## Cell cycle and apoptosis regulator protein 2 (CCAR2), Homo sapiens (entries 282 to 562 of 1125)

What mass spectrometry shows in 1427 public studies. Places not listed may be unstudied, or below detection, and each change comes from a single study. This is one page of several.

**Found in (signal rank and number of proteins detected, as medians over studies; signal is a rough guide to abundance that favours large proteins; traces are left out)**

* colon cancer cells; no. 680 of 6100 (1 study)
* HFFF-TERT fibroblasts (Homo sapiens with human cytomegalovirus); no. 660 of 5800 (1 study)
* 451Lu cells; no. 550 of 4000 (1 study)
* Huh7 cells; no. 710 of 6500 (14 studies, middle half 540 to 970)
* induced neurons; no. 670 of 5900 (5 studies, 370 to 750)
* lymphoma cell lines; no. 840 of 9100 (1 study)
* melanoma; no. 760 of 7300 (3 studies, 540 to 1200)
* HT-1080 cells; no. 630 of 5000 (5 studies, 230 to 1200)
* HaCaT cells; no. 560 of 3900 (7 studies, 440 to 1400)
* leukemic stem/progenitor cells; no. 790 of 7800 (1 study)
* WaGa cells (Homo sapiens with Merkel cell polyomavirus); no. 580 of 4200 (1 study)
* D283 Med cells; no. 880 of 9600 (1 study)
* neuroblastoma cells; no. 470 of 2700 (2 studies, 400 to 530)
* astrocytes (Homo sapiens with Severe acute respiratory syndrome coronavirus 2); no. 670 of 5600 (1 study)
* ChiPS4 cells; no. 560 of 3900 (1 study)
* A549 cells (Homo sapiens with Severe acute respiratory syndrome coronavirus 2); no. 570 of 4100 (4 studies, 200 to 1200)
* low-grade serous ovarian carcinoma cell lines; no. 670 of 5500 (1 study)
* LNCaP-abl cells; no. 390 of 1900 (1 study)
* mobilized peripheral blood CD34+ cells; no. 830 of 8300 (1 study)
* OECM-1 cells; no. 740 of 6700 (1 study)
* MEG-01 cells; no. 780 of 7300 (2 studies, 720 to 830)
* KM12C cells; no. 750 of 6800 (1 study)
* HT-29 cells; no. 790 of 7500 (5 studies, 430 to 1300)
* HSMM-C3 cells; no. 590 of 4100 (1 study)
* VL-17A cells; no. 720 of 6100 (1 study)
* HAP1 cells; no. 770 of 7000 (12 studies, middle half 530 to 830)
* iPSC-derived neurons; no. 760 of 6800 (6 studies, 370 to 1800)
* trophectoderm-like cells; no. 860 of 8600 (1 study)
* liver sinusoidal endothelial cells; no. 760 of 6800 (1 study)
* osteoblasts; no. 780 of 7100 (1 study)
* DKFZ-BT66 cells; no. 700 of 5700 (1 study)
* cerebral organoids; no. 680 of 5400 (9 studies, middle half 570 to 780)
* bone marrow leukemic blasts; no. 430 of 2200 (1 study)
* 293T cells; no. 680 of 5400 (2 studies, 340 to 1000)
* kidney organoids; no. 580 of 3800 (2 studies, 470 to 680)
* LN-229 cells; no. 500 of 2900 (1 study)
* A-498 cells; no. 680 of 5300 (2 studies, 520 to 840)
* K562 cells; no. 720 of 5900 (24 studies, middle half 590 to 870)
* A2780 cells; no. 730 of 6100 (4 studies, 550 to 870)
* Merkel cell carcinoma xenograft tumor (Homo sapiens with Mus musculus); no. 970 of 11000 (1 study)
* lung endothelial cells; no. 860 of 8500 (1 study)
* pericytes (Homo sapiens with Severe acute respiratory syndrome coronavirus 2); no. 760 of 6500 (1 study)
* SK-OV-3 cells; no. 590 of 3900 (5 studies, 390 to 1100)
* CuFi-5 cells; no. 570 of 3700 (1 study)
* glioblastoma stem cells; no. 510 of 2900 (2 studies, 360 to 660)
* pericytes (Homo sapiens with Human immunodeficiency virus 1 with Severe acute respiratory syndrome coronavirus 2); no. 760 of 6500 (1 study)
* IMR-32 cells; no. 530 of 3200 (1 study)
* OPM-2 cells; no. 850 of 8100 (1 study)
* iPSC-derived myoblasts; no. 710 of 5700 (1 study)
* SK-MEL-147 cells; no. 840 of 8000 (1 study)
* HD-MB03 cells; no. 630 of 4300 (2 studies, 390 to 860)
* HUVEC-CS cells; no. 730 of 5900 (1 study)
* CD4+ CAR-T cells; no. 680 of 5100 (1 study)
* Burkitt lymphoma tumor; no. 670 of 4900 (1 study)
* U251 cells; no. 710 of 5400 (3 studies, 580 to 1100)
* RPMI-8226 cells; no. 670 of 4900 (3 studies, 630 to 1300)
* bladder cancer cell lines; no. 670 of 4900 (1 study)
* pancreatic cancer cells; no. 760 of 6300 (3 studies, 490 to 1300)
* SW1463 cells; no. 890 of 8600 (1 study)
* NCI-H838 cells; no. 540 of 3100 (1 study)
* bone marrow stromal stem cells; no. 590 of 3700 (1 study)
* nasal mucosa; no. 610 of 4000 (1 study)
* HBEC3-KT cells; no. 660 of 4600 (1 study)
* glioma stem cells; no. 820 of 7000 (3 studies, 420 to 920)
* brain organoids (Homo sapiens with Oropouche virus); no. 700 of 5200 (1 study)
* MKL-1 cells (Homo sapiens with Merkel cell polyomavirus); no. 610 of 3900 (1 study)
* air-liquid interface bronchial epithelial cultures (Homo sapiens with Rhinovirus C); no. 430 of 1900 (1 study)
* aortic endothelial cells; no. 770 of 6100 (2 studies, 730 to 810)
* differentiated neurons; no. 560 of 3200 (1 study)
* SUIT-2.028 cells; no. 410 of 1700 (1 study)
* iPSC-derived cardiomyocyte differentiation culture; no. 650 of 4400 (1 study)
* epidermal keratinocytes; no. 580 of 3400 (2 studies, 540 to 610)
* DLD-1 cells; no. 610 of 3800 (9 studies, middle half 470 to 640)
* stem cell-derived islets; no. 680 of 4700 (1 study)
* oral squamous cell carcinoma tissue; no. 410 of 1700 (1 study)
* ovarian carcinoma; no. 660 of 4400 (1 study)
* LS174T cells; no. 690 of 4700 (2 studies, 600 to 770)
* SK-MEL-2 cells; no. 810 of 6600 (1 study)
* HepG2 cells; no. 760 of 5800 (21 studies, middle half 570 to 930)
* MCF7 cells; no. 670 of 4400 (34 studies, middle half 560 to 890)
* T cells; no. 610 of 3700 (7 studies, 390 to 930)
* CHLA-266 cells; no. 530 of 2700 (1 study)
* HEK293 cells; no. 740 of 5500 (52 studies, middle half 510 to 910)
* KG-1 cells; no. 780 of 6000 (1 study)
* HUVEC; no. 780 of 6000 (7 studies, 540 to 1100)
* OVCAR-3 cells; no. 870 of 7300 (3 studies, 450 to 980)
* NIH:OVCAR-3 cells; no. 710 of 4900 (1 study)
* A549-ACE2 cells (Homo sapiens with Severe acute respiratory syndrome coronavirus 2); no. 770 of 5700 (3 studies, 370 to 1100)
* kidney endothelial cells; no. 940 of 8500 (1 study)
* Ramos cells; no. 680 of 4500 (5 studies, 570 to 1000)
* SW48 cells; no. 590 of 3400 (1 study)
* liver endothelial cells; no. 940 of 8400 (1 study)
* A549-ACE2 cells; no. 780 of 5700 (3 studies, 370 to 1100)
* SCaBER cells; no. 760 of 5400 (1 study)
* cancer-associated fibroblasts; no. 850 of 6700 (2 studies, 730 to 970)
* OKF6/TERT1 cells; no. 670 of 4100 (1 study)
* H1299 cells; no. 890 of 7300 (3 studies, 560 to 3700)
* AsPC-1 cells; no. 660 of 4000 (3 studies, 610 to 730)
* organotypic epidermis; no. 850 of 6700 (1 study)
* SiHa cells (Homo sapiens with Human papillomavirus type 16); no. 660 of 3900 (1 study)
* DKFZ-BT40 cells; no. 790 of 5600 (1 study)
* KGN cells; no. 670 of 4100 (3 studies, 570 to 1300)
* H226 cells; no. 590 of 3100 (1 study)
* HEK293T cells; no. 770 of 5300 (45 studies, middle half 580 to 1000)
* pleura; no. 780 of 5500 (1 study)
* A431/CCKBR cells; no. 630 of 3500 (1 study)
* C-33 A cells; no. 390 of 1400 (1 study)
* brain microvascular endothelial cells; no. 740 of 4900 (5 studies, 670 to 1100)
* THP-1 macrophages; no. 680 of 4000 (10 studies, middle half 530 to 990)
* pluripotent stem cells; no. 800 of 5600 (1 study)
* H441 cells; no. 930 of 7600 (3 studies, 460 to 1200)
* prefrontal cortex; no. 990 of 8500 (1 study)
* EGI-1 cells; no. 820 of 5800 (1 study)
* NCI-H660 cells; no. 1000 of 9500 (1 study)
* kidney tubulointerstitium; no. 880 of 6800 (1 study)
* U-87 MG cells; no. 770 of 5200 (4 studies, 680 to 1300)
* placental villi (Homo sapiens with Zika virus); no. 610 of 3200 (1 study)
* prostate cancer organoids; no. 910 of 7100 (1 study)
* induced hepatocytes; no. 830 of 5900 (1 study)
* endothelial cells; no. 560 of 2700 (2 studies, 330 to 790)
* IGROV1 cells; no. 780 of 5200 (1 study)
* PC-3 cells; no. 830 of 5800 (10 studies, middle half 630 to 1100)
* ReN-derived astrocytes; no. 520 of 2300 (1 study)
* KM12SM cells; no. 890 of 6700 (1 study)
* hepatic progenitor cells; no. 630 of 3400 (1 study)
* placental villi; no. 620 of 3200 (1 study)
* tumor pericytes; no. 820 of 5600 (1 study)
* iPSC-derived dopaminergic neurons; no. 1000 of 8800 (1 study)
* Panc 10.05 cells; no. 810 of 5500 (1 study)
* cardiac endothelial cells; no. 1000 of 8400 (1 study)
* MM.1S cells; no. 830 of 5600 (8 studies, middle half 380 to 1000)
* retina; no. 710 of 4100 (2 studies, 620 to 790)
* differentiated SH-SY5Y cells; no. 400 of 1300 (1 study)
* breast tumor; no. 630 of 3200 (9 studies, middle half 570 to 690)
* GAMG cells; no. 930 of 7000 (2 studies, 510 to 1300)
* blood outgrowth endothelial cells; no. 1000 of 8300 (1 study)
* skin-derived mast cells; no. 710 of 4100 (1 study)
* NUGC cells; no. 530 of 2200 (1 study)
* JeKo-1 cells; no. 840 of 5500 (1 study)
* HEK293T cells (Homo sapiens with Severe acute respiratory syndrome coronavirus 2); no. 820 of 5200 (1 study)
* naive B cells; no. 650 of 3300 (2 studies, 560 to 740)
* RPTEC/TERT1 cells; no. 650 of 3300 (2 studies, 580 to 720)
* LGG275 astrocytoma cells; no. 820 of 5300 (1 study)
* DAOY cells; no. 870 of 5900 (2 studies, 780 to 960)
* epithelial cells; no. 610 of 2900 (1 study)
* BPH1 cells; no. 450 of 1600 (1 study)
* H1792 cells; no. 610 of 2900 (1 study)
* CD8+ T cell clones; no. 610 of 2800 (1 study)
* luminal progenitor cells; no. 870 of 5800 (1 study)
* CD8+ T cells; no. 550 of 2400 (4 studies, 370 to 600)
* HSC-6 cells; no. 650 of 3200 (1 study)
* stem cell-derived cardiomyocyte aggregates; no. 720 of 4000 (1 study)
* DU145 cells; no. 900 of 6200 (2 studies, 840 to 950)
* HFF-1 cells (Homo sapiens with Human betaherpesvirus 5); no. 820 of 5100 (1 study)
* OV231 cells; no. 980 of 7200 (1 study)
* AC16 cells; no. 930 of 6500 (2 studies, 730 to 1100)
* iPSC-derived neural stem cells; no. 450 of 1500 (1 study)
* breast; no. 880 of 5900 (3 studies, 570 to 1500)
* BT12 cells; no. 560 of 2400 (1 study)
* trophectoderm stem cells; no. 630 of 3000 (1 study)
* intestinal epithelial cell monolayers; no. 860 of 5500 (1 study)
* SK-MEL-28 cells; no. 970 of 7000 (2 studies, 840 to 1100)
* diffuse intrinsic pontine glioma cells; no. 590 of 2600 (1 study)
* RCC4 cells; no. 920 of 6300 (1 study)
* LP-1 cells; no. 1000 of 8100 (1 study)
* ACH-3P cells; no. 590 of 2600 (1 study)
* astrocytes; no. 740 of 4000 (3 studies, 660 to 1200)
* A375 cells; no. 870 of 5600 (16 studies, middle half 610 to 1100)
* endothelial colony forming cells; no. 1100 of 8300 (1 study)
* glioblastoma primary cells; no. 660 of 3200 (1 study)
* jejunal enteroids; no. 960 of 6700 (1 study)
* SaOS-2 cells; no. 980 of 7000 (1 study)
* iPSC-derived astrocytes; no. 970 of 6800 (4 studies, 470 to 1100)
* SUP-T1 cells; no. 610 of 2700 (2 studies, 450 to 780)
* gastric tumor tissue immune cells; no. 480 of 1600 (1 study)
* colon organoids; no. 680 of 3300 (3 studies, 320 to 830)
* IMR-90 cells; no. 1000 of 7500 (1 study)
* B cells; no. 640 of 2900 (3 studies, 130 to 1600)
* UM-UC-3 cells; no. 760 of 4100 (2 studies, 410 to 1100)
* HFE cells; no. 490 of 1700 (1 study)
* RPE1 cells; no. 660 of 3000 (5 studies, 440 to 800)
* trophoblast stem cells; no. 860 of 5200 (2 studies, 420 to 1300)
* MD55A3 cells; no. 1000 of 7700 (1 study)
* OVCAR-8 cells; no. 930 of 6000 (3 studies, 380 to 1000)
* 1411H cells; no. 550 of 2100 (1 study)
* cortical neurons; no. 560 of 2200 (1 study)
* dermal lymphatic endothelial cells; no. 820 of 4600 (1 study)
* intermediate monocytes; no. 770 of 4100 (1 study)
* PEO1 cells; no. 960 of 6300 (1 study)
* RT-112 cells; no. 620 of 2600 (2 studies, 430 to 800)
* pancreatic stellate cells; no. 640 of 2800 (2 studies, 500 to 780)
* Huh7 cells (Homo sapiens with Dengue virus); no. 520 of 1800 (1 study)
* N/TERT keratinocytes; no. 830 of 4700 (1 study)
* colorectal adenoma; no. 880 of 5200 (2 studies, 860 to 890)
* HMy2.C1R cells; no. 1100 of 7700 (1 study)
* teratoma; no. 710 of 3400 (1 study)
* UPMM3 cells; no. 690 of 3200 (1 study)
* iPSC-derived cardiomyocytes; no. 830 of 4600 (8 studies, middle half 610 to 1000)
* iPSC-derived neural stem cells (Homo sapiens with Dengue virus); no. 480 of 1500 (1 study)
* bone marrow mesenchymal stem cells; no. 920 of 5500 (2 studies, 590 to 1200)
* HPNE cells; no. 870 of 4900 (1 study)
* hematopoietic stem cells; no. 730 of 3500 (1 study)
* SU-DIPGXIII cells; no. 640 of 2600 (1 study)
* ARPE-19 cells; no. 1000 of 6600 (2 studies, 480 to 1500)
* Purkinje cells; no. 730 of 3400 (1 study)
* MKN cells; no. 590 of 2200 (1 study)
* bone marrow; no. 780 of 3800 (2 studies, 700 to 860)
* iPSC-derived neural stem cells (Homo sapiens with Zika virus); no. 490 of 1500 (1 study)
* valve interstitial cells; no. 1100 of 7600 (1 study)
* mature monocyte-derived dendritic cells (Homo sapiens with human herpesvirus 2); no. 780 of 3800 (1 study)
* cholangiocytes; no. 1100 of 7500 (1 study)
* MCF10A cells; no. 860 of 4500 (10 studies, middle half 760 to 1100)
* UPMM2 cells; no. 700 of 3000 (1 study)
* NCI-H1975 cells; no. 940 of 5500 (2 studies, 640 to 1200)
* MUTZ-3 cells; no. 820 of 4200 (1 study)
* MDA-MB-231 cells; no. 840 of 4300 (38 studies, middle half 580 to 1100)
* dermis; no. 650 of 2500 (2 studies, 240 to 1100)
* fibroblasts; no. 980 of 5700 (6 studies, 490 to 1700)
* KMS-34 cells; no. 890 of 4700 (1 study)
* T47D cells; no. 850 of 4300 (8 studies, middle half 600 to 940)
* metastatic pancreatic ductal adenocarcinoma tumor; no. 1100 of 7000 (1 study)
* MelJuSo cells; no. 930 of 5000 (2 studies, 700 to 1200)
* colon mucosa; no. 800 of 3700 (4 studies, 640 to 1100)
* HCCLM3 cells; no. 1000 of 5800 (1 study)
* dental pulp stem cells; no. 870 of 4400 (1 study)
* ACHN cells; no. 770 of 3400 (1 study)
* epithelium overlying fibroblastic foci; no. 660 of 2500 (1 study)
* exocrine pancreas; no. 1000 of 5800 (2 studies, 730 to 1300)
* JSQ-3 cells; no. 750 of 3300 (1 study)
* BEAS-2B cells; no. 950 of 5100 (2 studies, 930 to 970)
* lung tumor; no. 910 of 4700 (5 studies, 560 to 1700)
* SK-N-BE(2)-C cells; no. 910 of 4700 (1 study)
* dentate gyrus; no. 930 of 4900 (1 study)
* pancreatic tumor epithelium; no. 750 of 3200 (1 study)
* craniopharyngioma; no. 810 of 3600 (1 study)
* CA1 region of hippocampus; no. 980 of 5300 (1 study)
* EBC-1 cells; no. 950 of 5000 (2 studies, 720 to 1200)
* THP-1 cells (Homo sapiens with Mycobacterium marinum); no. 750 of 3100 (1 study)
* Tig120 fibroblasts; no. 800 of 3500 (1 study)
* NCI-H23 cells; no. 1000 of 5400 (2 studies, 680 to 1300)
* liver spheroids; no. 1100 of 5900 (1 study)
* placenta barrier model; no. 1100 of 7000 (1 study)
* Caki-2 cells; no. 790 of 3300 (1 study)
* HPDE cells; no. 690 of 2500 (1 study)
* colon; no. 910 of 4300 (9 studies, middle half 820 to 1200)
* T24 cells; no. 930 of 4400 (4 studies, 620 to 1200)
* SK-HEP-1 cells; no. 850 of 3600 (1 study)
* SK-BR-3 cells; no. 1100 of 5600 (3 studies, 400 to 1800)
* intrahepatic cholangiocarcinoma cell lines; no. 730 of 2700 (1 study)
* urinary bladder; no. 790 of 3100 (2 studies, 310 to 1300)
* hepatic stellate cells; no. 1100 of 6400 (1 study)
* neuroepithelial stem cells; no. 810 of 3200 (1 study)
* choroid plexus organoids; no. 1100 of 6300 (1 study)
* AGS cells; no. 1000 of 5300 (3 studies, 630 to 1200)
* WPMY-1 cells; no. 790 of 3100 (1 study)
* rectal cancer; no. 910 of 4000 (1 study)
* iPSC-derived macrophages; no. 970 of 4500 (4 studies, 340 to 2000)
* HEK293T cells (Homo sapiens with Human immunodeficiency virus 2); no. 410 of 810 (1 study)
* A549-ACE2 cells (Homo sapiens with Severe acute respiratory syndrome-related coronavirus); no. 1100 of 5700 (1 study)
* H292 cells; no. 600 of 1700 (1 study)
* paraganglioma; no. 860 of 3500 (1 study)
* OCI cells; no. 780 of 2900 (1 study)
* A1847 cells; no. 970 of 4400 (1 study)
* coronary artery endothelial cells; no. 920 of 3900 (4 studies, 640 to 1400)
* Caco-2 cells; no. 1000 of 4900 (6 studies, 360 to 1700)
* LN-18 cells; no. 700 of 2300 (1 study)
* podocytes; no. 760 of 2700 (2 studies, 670 to 850)
* glioblastoma tumor; no. 830 of 3100 (1 study)
* Huh7 cells (Homo sapiens with Zika virus); no. 630 of 1800 (1 study)
* MNT-1 cells; no. 1100 of 5800 (2 studies, 610 to 1600)
* SQ20B cells; no. 840 of 3200 (1 study)
* HEK293A cells; no. 980 of 4400 (1 study)
* AMO-1 cells; no. 940 of 3900 (2 studies, 800 to 1100)
* H460 cells; no. 1000 of 4800 (2 studies, 1000 to 1100)
* skeletal muscle organoids; no. 450 of 920 (1 study)
* MRC-5 cells (Homo sapiens with Simian adenovirus Y25 with Severe acute respiratory syndrome coronavirus 2); no. 1200 of 5900 (1 study)
* granulosa cells; no. 950 of 4000 (4 studies, 650 to 1100)
* olfactory neuroepithelial cells; no. 810 of 2900 (1 study)
* vertebra; no. 1100 of 5700 (1 study)
* imBMEP-A cells; no. 890 of 3500 (1 study)
* low-grade serous ovarian cancer cells; no. 880 of 3400 (1 study)